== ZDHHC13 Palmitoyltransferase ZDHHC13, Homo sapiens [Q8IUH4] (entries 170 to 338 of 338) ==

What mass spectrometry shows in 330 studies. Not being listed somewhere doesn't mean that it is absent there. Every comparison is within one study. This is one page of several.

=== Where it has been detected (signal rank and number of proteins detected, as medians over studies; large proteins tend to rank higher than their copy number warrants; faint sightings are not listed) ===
- EGI-1 cells — no. 4000 of 5800 (1 study)
- GAMG cells — no. 4400 of 7000 (2 studies, 4200 to 4500)
- Caco-2 cells (Homo sapiens with Severe acute respiratory syndrome coronavirus 2) — no. 4500 of 7400 (1 study)
- Ramos cells — no. 4300 of 6600 (1 study)
- RC-K8 cells — no. 4700 of 7800 (1 study)
- HEK293 cells — no. 4700 of 7800 (12 studies, middle half 4100 to 5000)
- SK-MEL-28 cells — no. 5500 of 11000 (1 study)
- 1321N1 cells — no. 5600 of 11000 (1 study)
- THP-1 macrophages (Homo sapiens with Vaccinia virus) — no. 4500 of 7200 (1 study)
- cultured breast cell line — no. 4500 of 6900 (1 study)
- NCI-H1568 cells — no. 4600 of 7200 (1 study)
- iPSC-derived midbrain progenitor cells — no. 4400 of 6700 (1 study)
- A375 cells — no. 4700 of 7400 (4 studies, 2600 to 6200)
- THP-1 macrophages — no. 4600 of 7100 (1 study)
- hepatic stellate cells — no. 4400 of 6400 (1 study)
- patient-derived tumoroids — no. 4400 of 6600 (1 study)
- Ishikawa cells — no. 4500 of 6800 (1 study)
- iPSC-derived dopaminergic neurons — no. 5100 of 8800 (1 study)
- SaOS-2 cells — no. 4600 of 7000 (1 study)
- pancreatic tumor — no. 5100 of 8200 (2 studies, 4800 to 5300)
- PANC-1 cells — no. 4700 of 7200 (4 studies, 3900 to 5900)
- fibroblasts (Homo sapiens with human cytomegalovirus) — no. 4600 of 6600 (1 study)
- mobilized peripheral blood CD34+ cells — no. 5100 of 8300 (1 study)
- leukemic stem/progenitor cells — no. 5000 of 7800 (1 study)
- pancreatic islets — no. 4700 of 6900 (1 study)
- cultured cancer cells — no. 5200 of 8300 (1 study)
- colon organoids — no. 4900 of 7500 (1 study)
- SEM cells — no. 5200 of 8100 (1 study)
- JJN-3 cells — no. 5300 of 8400 (1 study)
- NALM-6 cells — no. 5200 of 8100 (1 study)
- skin fibroblasts — no. 5000 of 7300 (2 studies, 3900 to 6000)
- WM239A cells — no. 4900 of 7100 (1 study)
- kidney tubular epithelial cells — no. 5600 of 9200 (1 study)
- HepG2 cells — no. 5200 of 8000 (6 studies, 4400 to 5500)
- 1BR3-hTERT cells — no. 5100 of 7400 (1 study)
- valve interstitial cells — no. 5100 of 7600 (1 study)
- hESC-derived organoids — no. 5000 of 7200 (1 study)
- HEK293 Flp-In cells — no. 5500 of 8400 (1 study)
- iPSC-derived neuronal cells — no. 5300 of 7600 (1 study)
- U2OS cells — no. 5600 of 8700 (3 studies, 5000 to 6000)
- NCI-H1975 cells — no. 5400 of 7900 (1 study)
- LP-1 cells — no. 5500 of 8100 (1 study)
- T-REx-293 cells — no. 5900 of 8900 (1 study)
- BT-20 cells — no. 5700 of 8100 (1 study)
- iPSC-derived neural cells — no. 5700 of 8300 (1 study)
- Mast97 cells — no. 6000 of 8700 (1 study)
- PSN1 cells — no. 6100 of 8900 (1 study)
- iPSC-derived macrophages — no. 6200 of 9100 (1 study)

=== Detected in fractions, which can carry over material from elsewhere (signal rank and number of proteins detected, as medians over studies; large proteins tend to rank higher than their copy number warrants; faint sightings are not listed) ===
- HEK293T cells, lysosomes — no. 360 of 2600 (1 study)
- A549 cells, early endosomes (Homo sapiens with Influenza A virus) — no. 820 of 7400 (1 study)
- RPE1 cells, chromatin — no. 870 of 4600 (1 study)
- ARPE-19 cells, early endosomes — no. 670 of 2600 (1 study)
- glioblastoma cells, mitochondria-associated membranes — no. 1200 of 7500 (1 study)

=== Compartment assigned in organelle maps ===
- golgi apparatus — Flp-In 293 cells, HEK293 cells, THP-1 cells, CFBE41o- cells
- Golgi apparatus — U2OS cells, THP-1 cells, iNeurons, CFBE41o- cells
- Golgi apparatus, including endosome and lysosome — HCC827 cells, MCF7 cells, NCI-H322 cells, U251 cells

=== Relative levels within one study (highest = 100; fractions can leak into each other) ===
- upper aerodigestive tract cancer cell lines 100, pleura cancer cell lines 97, thyroid cancer cells 78, pancreas cancer cell lines 73, down to autonomic ganglia cancer cell lines 20
- HCC1187 cells 100, SK-BR-3 cells 76, HCC1954 cells 72, MCF7 cells 71, down to HCC1937 cells 49
- SUM149PT cells 100, HCC38 cells 54, MCF7 cells 50, HCC1419 cells 44, down to BT-20 cells 29
- COR-L24 cells 100, SU.86.86 cells 96, KYSE-270 cells 40, TT cells 33
- HUVEC 100, iPSC-derived endothelial cells 17, induced pluripotent stem cells 16
- CAL-33 cells 100, Jurkat cells 50, SK-N-AS cells 38, HEK293T cells 27
- Panc 10.05 cells 100, PANC-1 cells 52, AsPC-1 cells 47, HPAC cells 38, down to MIA PaCa-2 cells 2
- NIH:OVCAR-3 cells 100, OVSAHO cells 50, CaOV3 cells 46, SK-OV-3 cells 38, down to JHOC-5 cells 12
- NOMO-1 cells 100, MOLM-16 cells 41, K562 cells 30
- fractions of MDA-MB-231 cells: small extracellular vesicles 100, blebbisomes 65, motile vesicles 35, large extracellular vesicles 22

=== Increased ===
- osteogenic induction for 14 days vs growth medium (day 0), mock control cells — human ASC/TERT1 adipose-derived mesenchymal stem cells carrying an empty vector — 1.6× (n=3)
- osteogenic induction for 14 days vs growth medium (day 0), control shRNA cells — human ASC/TERT1 adipose-derived mesenchymal stem cells carrying a control shRNA vector — 2× (n=3)
- EBV infection (4 days) vs uninfected — primary B cells isolated from human peripheral blood and cultured — 1.8× (n=3)
- EBV infection (7 days) vs uninfected — primary B cells isolated from human peripheral blood and cultured — 1.8× (n=3)
- EBV infection (14 days) vs uninfected — primary B cells isolated from human peripheral blood and cultured — 1.9× (n=3)
- EBV infection (28 days) vs uninfected — primary B cells isolated from human peripheral blood and cultured — 1.6× (n=3)
- SARS-CoV-2 infection vs mock, both vehicle-treated — primary normal human bronchial epithelial cells (NHBE) grown in culture — 1.6× (n=6)
- Torin plus ATR inhibitor vs Torin alone — cultured human cells (FamC set) — 1.4× (n=4)
- Torin plus ATR inhibitor vs Torin alone — cultured human cells (FamB set) — 1.4× (n=4)
- AOX expression in COX6B1 knockout vs COX6B1 knockout — human HEK293 cells — 1.5× (n=3)
- TSPAN3 overexpression vs CD63 overexpression — extracellular vesicles from human HEK-293T cells — 1.8× (n=3)
- MG132 vs DMSO in complete medium — human HEK293T cells — quantified only in MG132 complete (n=4)
- LYSET knockout vs wild type — lysosomes purified from human HEK293T cells — 3.1× (n=3)
- HCMV infection (48 h) vs mock, in ZAP knockout cells — human HFF-1 foreskin fibroblasts — 1.7× (n=4)
- Torin2 (24 h) vs DMSO — human HMC3 microglial cells — 1.6× (n=3)
- ATG12 knockout vs wild type — day-12 induced neurons derived from human H9 embryonic stem cells — 1.9× (n=3)
- ATG12 knockout vs wild type — human H9 embryonic stem cell-derived induced neurons at day 20 of differentiation — 1.6× (n=4)
- passage 0 vs day 17 of differentiation — human induced pluripotent stem cells differentiated into keratinocytes in culture — 1.5× (n=5)
- day 17 of differentiation vs day 0 iPSCs — human Ff-I01 iPSCs differentiated into hepatocyte-like cells in 2D culture — 1.6× (n=2)
- MYLIP knockdown vs non-targeting control — lysosomes isolated by Lyso-IP from human K562 CRISPRi cells (total lysosomal extract) — 1.3× (n=3)
- ATP6V1E1 knockdown vs non-targeting control — lysosomes isolated by Lyso-IP from human K562 CRISPRi cells (total lysosomal extract) — 2× (n=3)
- compound T (48 h) vs DMSO — human LNCaP cells — 1.9× (n=3)
- STARD7 shRNA knockdown vs control shRNA — human MCF7 breast cancer cells — 1.9× (n=3)
- palbociclib (7 days) vs DMSO, in serum-containing medium — human MDA-MB-231 breast cancer cells — 1.5× (n=2)
- EZH2 inhibitor vs DMSO — human OCI-Ly7 diffuse large B cell lymphoma cells — 1.5× (n=4)
- 500 nM brequinar (7 days) vs DMSO — human PaTu-8902 pancreatic cancer cells — 1.5× (n=3)
- 5 uM brequinar (7 days) vs DMSO — human PaTu-8902 pancreatic cancer cells — 1.3× (n=3)
- signet ring carcinoma cells vs non-cancerous epithelial cells — laser-microdissected cells from formalin-fixed prostate tissue of a patient with signet ring cell carcinoma — 1.8× (n=3)
- palbociclib alone (enlarged) vs palbociclib plus Torin1 for 6 days — human RPE1 cells arrested in G1 with palbociclib — 1.4× (n=3)
- rosiglitazone vs DMSO (8 days) — in vitro differentiated human SGBS adipocytes — 1.6× (n=3)
- 10 µM TBBPS vs DMSO (8 days) — in vitro differentiated human SGBS adipocytes — 1.9× (n=4)
- retinoic acid in 10% FBS for 6 days vs undifferentiated — human SH-SY5Y neuroblastoma cells — 2.9× (n=3)
- retinoic acid in 3% FBS for 6 days vs undifferentiated — human SH-SY5Y neuroblastoma cells — 3× (n=3)
- MPP8 knockout vs non-targeting control — human SK-N-BE2 neuroblastoma cells expressing Cas9 — quantified only in MPP8 knockout (n=3)
- 500 nM decitabine vs untreated — human SKOV3-IP1 ovarian cancer cells — 1.6× (n=3)
- hypoxia vs normoxia, both at pH 7.4 — human SW1222 colorectal cancer cells — 1.7× (n=3)
- SW620 vs SW480 cells — human SW620 colorectal adenocarcinoma cells vs human SW480 colorectal adenocarcinoma cells — 1.4× (n=3)
- chronic vs acute stimulation at day 6 — in vitro stimulated primary human T cells — 17× (n=3)
- chloroquine vs untreated — small extracellular vesicles from human triple-negative breast cancer cells — 1.3× (n=3)
- 2% DMSO vs N2B27 medium without DMSO — human naive pluripotent stem cells differentiated in 2D culture toward trophectoderm — 1.9×

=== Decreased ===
- 22Rv1 prostate cancer cells vs benign RWPE-1 cells, both in MEM — human 22Rv1 prostate cancer cells vs human RWPE-1 benign prostate epithelial cells — 2.1× (n=3)
- thalidomide-degrader-resistant vs parental — human A1847 ovarian cancer cells — quantified only in parental (n=4)
- gemcitabine (20 nM, 24 h) vs untreated — human A375 melanoma cells — 3.5× (n=3)
- SARS-CoV-2 infection (24 h) vs mock — human Calu-3 cells — 1.3× (n=3)
- ancestral SARS-CoV-2 (7 days) vs not infected — human Calu-3 lung adenocarcinoma cells — 1.3× (n=3)
- alpha variant SARS-CoV-2 (7 days) vs not infected — human Calu-3 lung adenocarcinoma cells — 1.4× (n=3)
- cortical organoids (IDMA medium) vs undifferentiated iPSCs — 10-week cortical organoids differentiated from human induced pluripotent stem cells vs human induced pluripotent stem cells (UCLiOO017-A-1 line) — quantified only in iPSC (n=3)
- invasive carcinoma vs FOXJ1-negative epithelium — laser-microdissected epithelial cells from human fallopian tube lesions and high-grade serous carcinoma — 1.6× (n=6)
- auxin-induced UPF1 depletion (24 h) vs DMSO — human HCT116 cells with auxin-inducible degron-tagged UPF1 — 1.6× (n=4)
- hypoxia (1% O2, 1 week) vs normoxia (21% O2) — human HEK293 wild-type cells — 3.2× (n=3)
- chronic heat stress 39 °C for 1 day vs 37 °C, wild type — human HEK293T cells — 1.6× (n=3)
- TSPAN2 overexpression vs CD63 overexpression — extracellular vesicles from human HEK-293T cells — quantified only in CD63 (n=3)
- 14 days on 2D polystyrene vs day 0 — CD34-positive hematopoietic stem cells from mobilized peripheral blood of healthy donors, expanded in vitro — 2.2× (n=4)
- 14 days on 3D PDMS scaffolds vs day 0 — CD34-positive hematopoietic stem cells from mobilized peripheral blood of healthy donors, expanded in vitro — 2.1× (n=4)
- NCGC-6782 (1 µM, 24 h) vs DMSO — human HT-1080 cells — 1.9× (n=4)
- day 6 vs day 0 of neuronal differentiation — H9 human embryonic stem cells differentiating into induced neurons by NGN2 induction — 1.4× (n=2)
- day 8 vs day 0 of neuronal differentiation — H9 human embryonic stem cells differentiating into induced neurons by NGN2 induction — 1.4× (n=2)
- day 10 vs day 0 of neuronal differentiation — H9 human embryonic stem cells differentiating into induced neurons by NGN2 induction — 1.5× (n=2)
- day 12 vs day 0 of neuronal differentiation — H9 human embryonic stem cells differentiating into induced neurons by NGN2 induction — 1.7× (n=2)
- pro-fibrotic conditions (no bFGF, higher seeding density) vs control (bFGF) — decellularized extracellular matrix deposited by iPSC-derived cardiac fibroblasts — 3.7× (n=3)
- day 7 of neuronal differentiation vs undifferentiated iPSCs — human KOLF2.1J iPSCs differentiated into neurons in culture — 1.8× (n=5)
- day 10 of neuronal differentiation vs undifferentiated iPSCs — human KOLF2.1J iPSCs differentiated into neurons in culture — 1.7× (n=5)
- day 14 of neuronal differentiation vs undifferentiated iPSCs — human KOLF2.1J iPSCs differentiated into neurons in culture — 2.2× (n=5)
- day 21 of neuronal differentiation vs undifferentiated iPSCs — human KOLF2.1J iPSCs differentiated into neurons in culture — 2.2× (n=5)
- day 28 of neuronal differentiation vs undifferentiated iPSCs — human KOLF2.1J iPSCs differentiated into neurons in culture — 2.8× (n=5)
- chronic BRAF-inhibitor resistant vs parental, both DMSO-treated — human K029A melanoma cells — 1.3× (n=3)
- differentiation day 1 (24 h) vs proliferating myoblasts (day -1) — immortalized human KM155C25 skeletal muscle satellite cells — 1.9× (n=3)
- differentiation day 2 (48 h) vs proliferating myoblasts (day -1) — immortalized human KM155C25 skeletal muscle satellite cells — 2.1× (n=3)
- differentiation day 3 (72 h) vs proliferating myoblasts (day -1) — immortalized human KM155C25 skeletal muscle satellite cells — 2.3× (n=3)
- differentiation day 4 (96 h) vs proliferating myoblasts (day -1) — immortalized human KM155C25 skeletal muscle satellite cells — 2.3× (n=3)
- hepatocellular carcinoma vs intrahepatic cholangiocarcinoma on normal liver — fresh-frozen tumour tissue from patients with liver or bile duct cancers — 10× (n=6)
- co-culture with neural progenitor cells vs spheroids alone — human MCF-7 breast cancer cells FACS-sorted from 3D spheroids — 1.4× (n=4)
- day 18 vs day 0 of neuronal induction, 2D culture — human ReNcell neural stem cells differentiated into neurons — 1.4× (n=2)
- day 3 vs day 0 of neuronal induction, 3D culture — human ReNcell neural stem cells differentiated into neurons — 1.6× (n=2)
- day 8 vs day 0 of neuronal induction, 3D culture — human ReNcell neural stem cells differentiated into neurons — 1.5× (n=2)
- day 18 vs day 0 of neuronal induction, 3D culture — human ReNcell neural stem cells differentiated into neurons — 1.4× (n=2)
- CDS2 knockout vs control sgRNA — human SK-MEL-2 melanoma cells — 1.8× (n=4)
- 1 mM glyoxal (48 h) vs untreated — primary human umbilical vein endothelial cells (HUVEC) cultured in vitro — 1.8× (n=4)

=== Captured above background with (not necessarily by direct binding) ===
- HA-SARS-CoV-2 ORF3 pull-down vs control pull-down — anti-HA pull-downs from human A549 cells expressing HA-tagged viral proteins — quantified only in SARS2 ORF3 (n=4)
- Kir2.1 Δ314-315 mutant BioID vs transmembrane control BioID — BirA*-FLAG bait BioID streptavidin pull-downs from human Flp-In T-REx 293 cells — 3.7× (n=3)
- TMEM192-3xHA vs TMEM192-2xFLAG IP, in parental cells — lysosome immunoprecipitations from human 293T cells expressing tagged TMEM192 — 8.8× (n=4)
- TMEM192-3xHA vs TMEM192-2xFLAG IP, in TECPR2 mutant cells — lysosome immunoprecipitations from human 293T cells expressing tagged TMEM192 — 7× (n=4)
- ZDHHC20(Y181G) vs wild-type ZDHHC20, both labelled with 18-Bz probe — probe-labelled, click-enriched proteins from human HEK293T cells overexpressing ZDHHC20 — 4.5× (n=4)
- with hydroxylamine vs without hydroxylamine — acyl-biotin exchange pull-downs from human HEK293T cells — 27× (n=2)
- alk-16 labelling vs DMSO, both hydroxylamine eluted — click chemistry streptavidin pull-downs (hydroxylamine eluted) from human HEK293T cells — quantified only in alk-16 (n=3)
- FLAG-YAP S127A pull-down vs GFP control pull-down — anti-FLAG pull-downs from human umbilical vein endothelial cells (HUVECs) transduced with adenovirus — 2.7× (n=3)
- mEGFP-SEC22B pull-down vs mEGFP alone pull-down — GFP-Trap pull-downs from lentivirally transduced human HUVECs — 8.5× (n=3)
- OB-b3 probe (1 µM) vs null probe (20 µM) — biotin-azide Neutravidin pull-downs of photo-crosslinked probe-labelled proteins from human SJSA-1 cells — quantified only in OB-b3 probe (n=4)
- OB-b3 probe vs parent compound OB-b alone — streptavidin-type (NeutrAvidin) enrichment of probe-labelled proteins from human SJSA-1 cells — quantified only in probe (n=4)
- Rab27a-APEX2 pull-down vs NES-APEX2 pull-down — streptavidin pull-downs of biotinylated proteins from human umbilical vein endothelial cells (HUVEC) — 4.3× (n=3)
- Rab3b-APEX2 pull-down vs NES-APEX2 pull-down — streptavidin pull-downs of biotinylated proteins from human umbilical vein endothelial cells (HUVEC) — 9× (n=3)

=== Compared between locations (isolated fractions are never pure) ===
- late vs early endosomes, infected without amphotericin B — Homo sapiens A549 cells — 4.7× lower (n=3)
- FOXJ1-positive vs FOXJ1-negative epithelium — laser-microdissected epithelial cells from human fallopian tube lesions and high-grade serous carcinoma — 2× higher (n=25)
- foreskin fibroblasts vs H9 embryonic stem cells — Homo sapiens — 1.3× lower (n=3)
- nuclear vs cytoplasmic fraction, mock-infected — Homo sapiens foreskin fibroblasts — quantified only in Nucleus mock (n=3)
- immortalized HCMEC/D3 cells vs primary HBMVEC — Homo sapiens — 5.3× lower (n=3)
- HUVECs vs iPSCs — Homo sapiens — 6.3× higher (n=3)
- KURAMOCHI vs NIHOVCAR3 cells — Homo sapiens — 4.3× lower (n=6)
- MoVes vs small EVs — extracellular vesicles from human MDA-MB-231 breast cancer cells — 2.8× lower (n=3)
- nucleus vs whole cell input — human neural stem cells — 1.8× lower (n=4)
- nucleus vs cytosol — human neural stem cells — 1.8× lower (n=4)

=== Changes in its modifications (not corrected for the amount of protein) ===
- Y59 tyrosine phosphorylation (Q8IUH4): CSK inhibitor (15 min) vs DMSO — human DOHH2 B-cell lymphoma cells — 5.5× higher (n=3)
- Y59 tyrosine phosphorylation (Q8IUH4): CSK inhibitor (120 min) vs DMSO — human DOHH2 B-cell lymphoma cells — 3.6× higher (n=3)